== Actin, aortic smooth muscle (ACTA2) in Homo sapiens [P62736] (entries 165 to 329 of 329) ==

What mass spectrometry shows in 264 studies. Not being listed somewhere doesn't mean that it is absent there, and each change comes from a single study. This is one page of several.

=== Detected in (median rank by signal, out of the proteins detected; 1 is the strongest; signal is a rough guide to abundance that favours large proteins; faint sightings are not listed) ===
- pancreatic stroma | no. 660 of 2000 (1 study)
- iPS cells | no. 940 of 3800 (2 studies, 600 to 1300)
- Hs 578T cells | no. 1200 of 5600 (2 studies, 41 to 2400)
- aqueous humor | no. 650 of 1500 (2 studies, 520 to 780)
- MEL202 R625G-DEG cells | no. 1500 of 7900 (1 study)
- WM-266-4 cells | no. 840 of 2500 (1 study)
- pancreas | no. 990 of 3300 (2 studies, 13 to 2000)
- bone marrow mesenchymal stem cells | no. 1100 of 4000 (1 study)
- HT-1080 cells | no. 1800 of 8500 (2 studies, 300 to 3400)
- right atrium | no. 1600 of 5200 (2 studies, 850 to 2400)
- hippocampus | no. 1500 of 4100 (1 study)
- A549 cells (Homo sapiens with Influenza A virus) | no. 2400 of 8800 (2 studies, 140 to 4700)
- placenta barrier model | no. 2400 of 7000 (1 study)
- PSN1 cells | no. 2900 of 8900 (1 study)
- 1321N1 cells | no. 3300 of 11000 (1 study)
- sonicate fluid | no. 1700 of 2700 (1 study)
- SK-MEL-28 cells | no. 3500 of 11000 (1 study)
- urothelial tumor cells | no. 2100 of 3700 (1 study)
- T24 cells | no. 2700 of 5700 (1 study)
- naive pluripotent stem cells | no. 2600 of 4300 (1 study)
- umbilical vein endothelial cells | no. 3900 of 6500 (1 study)
- GAMG cells | no. 4200 of 6600 (1 study)
- LS180 cells | no. 7000 of 11000 (1 study)

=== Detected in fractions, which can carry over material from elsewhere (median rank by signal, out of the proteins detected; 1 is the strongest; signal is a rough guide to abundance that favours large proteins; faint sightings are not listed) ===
- iPSC-derived astrocytes, extracellular vesicles | no. 3 of 3600 (1 study)
- aorta, whole extract | no. 2 of 1200 (1 study)
- endometrial tumor, extracellular vesicles | no. 2 of 900 (1 study)
- iPSC-derived astrocytes, extracellular vesicles (Homo sapiens with JC polyomavirus) | no. 4 of 3600 (1 study)
- fibroblasts, cytosol (Homo sapiens with Murine respirovirus) | no. 6 of 5900 (1 study)
- glioblastoma cells, mitochondria-associated membranes | no. 7 of 7500 (1 study)
- aorta, anion exchange late peak | no. 3 of 1200 (1 study)
- aorta, anion exchange early peak | no. 3 of 1200 (1 study)
- fibroblasts, cytosol | no. 7 of 6100 (1 study)
- aorta, heparin cation exchange peak | no. 4 of 1900 (1 study)
- BJ fibroblasts, protein aggregates | no. 4 of 1500 (1 study)
- cerebral cortex, microvessels | no. 10 of 6100 (1 study)
- MRC-5 cells, membranes | no. 5 of 870 (1 study)
- kidney tubulointerstitium, cellular fraction | no. 8 of 2000 (1 study)
- fibroblasts, nucleus (Homo sapiens with Murine respirovirus) | no. 15 of 6600 (1 study)
- fibroblasts, nucleus | no. 16 of 6600 (1 study)
- glomerulus, cellular fraction | no. 11 of 2300 (1 study)
- fibroblasts, organelles (Homo sapiens with Murine respirovirus) | no. 25 of 6700 (1 study)
- fimbria, extracellular matrix-enriched fraction | no. 4 of 110 (1 study)
- pancreatic cancer cell lines, cell surface | no. 23 of 3600 (1 study)
- appendix, lysosome-enriched fraction | no. 18 of 2100 (1 study)
- brain microvessels, microvessels | no. 16 of 1600 (1 study)
- fibroblasts, organelles | no. 34 of 6700 (1 study)
- frontal cortex, extracellular matrix | no. 13 of 900 (1 study)
- fallopian tube, extracellular matrix-enriched fraction | no. 5 of 120 (1 study)
- H69AR cells, membranes | no. 14 of 830 (1 study)
- pancreatic cancer cell lines, nucleus | no. 28 of 2800 (1 study)
- HCT116 cells, extracellular vesicles | no. 14 of 630 (1 study)
- pancreatic cancer cell lines, culture medium | no. 24 of 1800 (1 study)
- subventricular zone, extracellular matrix | no. 18 of 700 (1 study)
- vascular smooth muscle cells, extracellular matrix | no. 16 of 480 (1 study)
- kidney tubulointerstitium, extracellular matrix-enriched fraction | no. 31 of 1500 (1 study)
- NCI-H2081 cells, culture medium | no. 33 of 1400 (1 study)
- HCC4018 cells, culture medium | no. 34 of 1500 (1 study)
- placenta, extracellular matrix | no. 30 of 1100 (1 study)
- skin, amyloid fibril extract | no. 43 of 1900 (1 study)
- HPDE6-C7 cells, cell-derived extracellular matrix | no. 24 of 570 (1 study)
- ovary, extracellular matrix-enriched fraction | no. 15 of 220 (1 study)
- dental pulp stem cells, culture medium | no. 67 of 2300 (1 study)
- stem cells from human exfoliated deciduous teeth, culture medium | no. 68 of 2100 (1 study)
- spinal microtissues, culture medium | no. 45 of 830 (1 study)
- carotid atherosclerotic plaque, extracellular vesicles | no. 50 of 980 (2 studies, 48 to 52)
- retina, extracellular vesicles | no. 58 of 1300 (1 study)
- cingulate gyrus, sarkosyl-insoluble fraction | no. 59 of 1100 (1 study)
- skin, cellular extract | no. 73 of 1500 (1 study)
- HBEC34-KT cells, culture medium | no. 80 of 1400 (1 study)
- lung, extracellular matrix | no. 41 of 320 (1 study)
- amniotic fluid, extracellular vesicles | no. 170 of 4100 (2 studies, 57 to 290)
- MRC-5 cells, extracellular vesicles | no. 80 of 860 (2 studies, 23 to 140)
- omentum, extracellular matrix | no. 75 of 730 (1 study)
- bone marrow mesenchymal stromal cells, culture medium | no. 140 of 1900 (1 study)
- mesenchymal progenitors, culture medium | no. 44 of 190 (1 study)
- stomach, ultrafiltrate below 10 kDa | no. 140 of 1700 (1 study)
- engineered vascular tissue, ECM-enriched extract (guanidine) | no. 360 of 7800 (1 study)
- Brodmann area 39 cortex, sarkosyl-insoluble fraction | no. 150 of 1200 (1 study)
- aortic valve, core matrisome extract | no. 130 of 740 (1 study)
- skin, soluble ECM extract | no. 140 of 700 (1 study)
- RPE-1 cells, cell-derived extracellular matrix | no. 190 of 1200 (1 study)
- keratinocytes, integrin adhesion complexes | no. 200 of 1500 (1 study)
- aortic valve, extracellular vesicles | no. 170 of 900 (1 study)
- dermis, salt-extractable matrix | no. 160 of 640 (1 study)
- vascular smooth muscle cells, extracellular vesicles | no. 420 of 3900 (1 study)
- engineered vascular tissue, soluble extract | no. 750 of 8100 (1 study)
- retinal pigment epithelium, mitochondria-enriched fraction | no. 660 of 4100 (1 study)
- RPE1 cells, chromatin | no. 760 of 4600 (1 study)
- myotubes, culture medium | no. 640 of 2500 (1 study)

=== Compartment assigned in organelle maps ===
- cytosol | SGBS adipocytes, SGBS preadipocytes
- actin cytoskeleton, cytosol | HEK293 cells

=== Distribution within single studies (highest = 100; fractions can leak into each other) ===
- hepatic stellate cells 100, Kupffer cells 40, hepatocytes 27, liver sinusoidal endothelial cells 16
- foreskin fibroblasts 100, embryoid bodies 66, embryonic stem cells 34
- foreskin fibroblasts 100, embryoid bodies 93, embryonic stem cells 56
- stratum corneum 100, epidermis 69, subcutis 24, dermis 12
- SH-4 cells 100, RPMI-7951 cells 9, A375 cells 3, SK-MEL-1 cells 3, down to SK-MEL-3 cells 1
- white adipose tissue 100, stromal vascular fraction 73, adipocytes 8
- SNU-182 cells 100, SNU-387 cells 63, Hep3B cells 61, HuH-6 cells 58, down to HuH-1 cells 40
- SNU-182 cells 100, SNU-387 cells 62, Hep3B cells 62, Huh-6 cells 58, down to PH5CM-LTb1 cells 18
- gastric tumor stroma 100, gastric tumor tissue immune cells 22, gastric tumor tissue 12
- NOMO-1 cells 100, MOLM-16 cells 55, K562 cells 42
- fractions of aorta: anion exchange late peak 100, whole extract 66, heparin cation exchange peak 41

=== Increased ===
- osteogenic induction for 14 days vs growth medium (day 0), mock control cells — human ASC/TERT1 adipose-derived mesenchymal stem cells carrying an empty vector — 6.4× (n=3)
- osteogenic induction for 14 days vs growth medium (day 0), control shRNA cells — human ASC/TERT1 adipose-derived mesenchymal stem cells carrying a control shRNA vector — 4.4× (n=3)
- embryoid body differentiation vs undifferentiated stem cells — embryoid bodies differentiated from human H9 embryonic stem cells vs human H9 embryonic stem cells — 1.9× (n=3)
- embryoid body differentiation vs undifferentiated stem cells — embryoid bodies differentiated from human HS980 embryonic stem cells vs human HS980 embryonic stem cells — 1.6× (n=3)
- Alzheimer's disease (Braak 4-6) vs non-demented controls (Braak 0-3) — frontal cortex tissue homogenates from human donors — 1.7× (n=30)
- auxin-induced UPF1 depletion (18 h) vs DMSO — human HCT116 cells with auxin-inducible degron-tagged UPF1 — 1.7× (n=5)
- COX6B1 knockout vs wild type — human HEK293 cells — 1.6× (n=3)
- ATP5F1B knockout vs wild type — human HEK293 cells — 1.8× (n=3)
- SDHA knockout vs control — human HEK293 cells — 1.8× (n=3)
- chronic heat stress 39 °C for 1 day vs 37 °C, wild type — human HEK293T cells — 2.9× (n=3)
- chronic heat stress 39 °C for 4 days vs 37 °C, wild type — human HEK293T cells — 6.7× (n=3)
- chronic heat stress 39 °C for 1 day vs 37 °C, Hsp90α knockout — human HEK293T cells — 3.2× (n=3)
- chronic heat stress 39 °C for 4 days vs 37 °C, Hsp90α knockout — human HEK293T cells — 17× (n=3); this study has 2 more such comparisons
- LYSET knockout vs wild type — lysosomes purified from human HEK293T cells — 1.7× (n=3)
- day 7 of neuronal induction vs undifferentiated iPSCs — human iPSC-derived cells carrying doxycycline-inducible NGN2, cultured feeder-free — 2.5× (n=3)
- day 14 of neuronal induction vs undifferentiated iPSCs — human iPSC-derived cells carrying doxycycline-inducible NGN2, cultured feeder-free — 2.8× (n=3)
- day 60 vs day 5 of maturation, wild type — human iPSC-derived cardiomyocytes — 50× (n=3)
- day 60 vs day 5 of maturation, cTnC D65A mutant — human iPSC-derived cardiomyocytes — 6.3× (n=3)
- apical-out suspension culture vs Matrigel culture, both in differentiation medium for 6 days — human jejunal enteroids derived from adult stem cells — 1.8× (n=4)
- lymphocyte-rich hepatocellular carcinoma vs adjacent normal tissue — formalin-fixed paraffin-embedded liver tissue from patients with hepatocellular carcinoma — 1.7× (n=13)
- day 10 vs day 1 of differentiation, without IGF1 — primary human myotubes differentiated in culture from skeletal muscle myoblasts in serum-free medium — 2.4× (n=4)
- day 10 vs day 1 of differentiation, with IGF1 — primary human myotubes differentiated in culture from skeletal muscle myoblasts in serum-free medium — 3.8× (n=4)
- heterozygous USP7 knockout vs wild type, undifferentiated — human SH-SY5Y neuroblastoma cells — 2.2× (n=3)
- heterozygous USP7 knockout vs wild type, differentiated — human SH-SY5Y neuroblastoma cells — 1.9× (n=3)
- temozolomide for 6 days vs untreated — human U251 glioblastoma cells under continuous temozolomide treatment — 1.8× (n=5)
- aging vs control — human WI-38 fibroblast cells — 2.7×

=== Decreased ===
- SARS-CoV-2 infection vs mock — primary human brain astrocytes cultured from healthy cortical tissue — 2× (n=3)
- HIV-1 and SARS-CoV-2 co-infection vs mock — primary human brain astrocytes cultured from healthy cortical tissue — 2.2× (n=3)
- EBV infection (2 days) vs uninfected — primary B cells isolated from human peripheral blood and cultured — 1.3× (n=3)
- EBV infection (4 days) vs uninfected — primary B cells isolated from human peripheral blood and cultured — 1.4× (n=3)
- EBV infection (7 days) vs uninfected — primary B cells isolated from human peripheral blood and cultured — 1.4× (n=3)
- triple-negative breast tumor vs matched adjacent non-tumor tissue — surgically resected breast tissue from patients with triple-negative breast cancer — 2.6× (n=9)
- colorectal adenocarcinoma vs matched benign colonic mucosa — colorectal adenocarcinoma tissue of colorectal cancer patients vs colonic mucosa of colorectal cancer patients — 2× (n=15)
- conversion into adipocyte-like cells vs non-converted fibroblasts — normal human dermal fibroblasts cultured in vitro — 2.3× (n=6)
- aneurysm tissue without thrombus vs control aorta — infrarenal abdominal aorta tissue from human adults — 3× (n=5)
- ATP6V1E1 knockdown vs non-targeting control — lysosomes isolated by Lyso-IP from human K562 CRISPRi cells (total lysosomal extract) — 3.2× (n=3)
- chromophobe renal cell carcinoma tumour vs adjacent healthy kidney tissue — adjacent non-tumour kidney tissue from patients with chromophobe renal cell carcinoma — 4.4× (n=10)
- hypoxia (1% O2, 48 h) then 5-day normoxic recovery vs normoxia at day 25 — iPSC-derived kidney organoids at day 25 of differentiation — 2.2× (n=4)
- hepatocellular carcinoma vs intrahepatic cholangiocarcinoma on normal liver — fresh-frozen tumour tissue from patients with liver or bile duct cancers — 3.1× (n=6)
- palbociclib alone (enlarged) vs palbociclib plus Torin1 for 6 days — human RPE1 cells arrested in G1 with palbociclib — 1.3× (n=3)
- enlarged cells vs contact-inhibited cells, both in palbociclib for 6 days — human RPE1 cells arrested in G1 with palbociclib — 2× (n=3)
- differentiated vs undifferentiated, wild type — human SH-SY5Y neuroblastoma cells — 1.8× (n=3)
- retinoic acid then retinoic acid plus TPA in 10% FBS for 6 days vs undifferentiated — human SH-SY5Y neuroblastoma cells — 1.9× (n=3)
- retinoic acid in 3% FBS for 6 days vs undifferentiated — human SH-SY5Y neuroblastoma cells — 3.3× (n=3)
- retinoic acid then retinoic acid plus TPA in 3% FBS for 6 days vs undifferentiated — human SH-SY5Y neuroblastoma cells — 1.6× (n=3)
- 7 days after wounding vs 1 day after wounding — full-thickness skin biopsies from leg wounds of healthy older adults — 1.3× (n=14)
- periprosthetic joint infection vs non-infectious arthroplasty failure — sonicate fluid from arthroplasty components removed at revision surgery from people — 2× (n=24)
- 2% DMSO vs N2B27 medium without DMSO — human naive pluripotent stem cells differentiated in 2D culture toward trophectoderm — 2.2×

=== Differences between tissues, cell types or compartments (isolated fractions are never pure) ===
- primary adipocytes vs stromal vascular fraction — Homo sapiens — 9.1× lower (n=7)
- anion exchange late peak vs early peak — guanidine-HCl extracts of thoracic aortic aneurysm tissue from patients — 1.5× higher (n=3)
- anion exchange late peak vs protein extract — guanidine-HCl extracts of thoracic aortic aneurysm tissue from patients — 1.6× higher (n=4)
- foreskin fibroblasts vs H9 embryonic stem cells — Homo sapiens — 2.8× higher (n=3)
- foreskin fibroblasts vs HS980 embryonic stem cells — Homo sapiens — 1.8× higher (n=3)
- tumor cell regions vs cancer-associated fibroblast regions — Homo sapiens — 8.8× lower (n=3)
- hepatic stellate cells vs hepatocytes — Homo sapiens — 3.8× higher (n=3)
- neurites vs somata, wild-type ZNF804A — Homo sapiens iPSC-derived cortical neurons — 1.6× higher (n=5)
- blood vessels vs alveoli — laser-microdissected formalin-fixed paraffin-embedded lung sections from people with idiopathic pulmonary fibrosis — 5.4× higher (n=3)
- MCF-7 vs HEK293 cells — Homo sapiens — 1.8× higher (n=3)
- stroma vs tumor epithelium — Homo sapiens — 13× higher (n=15)

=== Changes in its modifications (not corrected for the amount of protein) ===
- S325 phosphorylation (P62736): 10% serum (10 min) vs untreated — human HaCaT cells — 98× higher (n=4)
- T68 phosphorylation (P62736): 10% serum (10 min) vs untreated — human BT-474 cells — 2.5× lower (n=4)
- T68 phosphorylation (P62736): 10% serum (10 min) vs untreated — human cardiac myocytes (HCM) in culture — 4.1× lower (n=4)
- T68 phosphorylation (P62736): 10% serum (10 min) vs untreated — human ML-1 cells — 4× higher (n=4)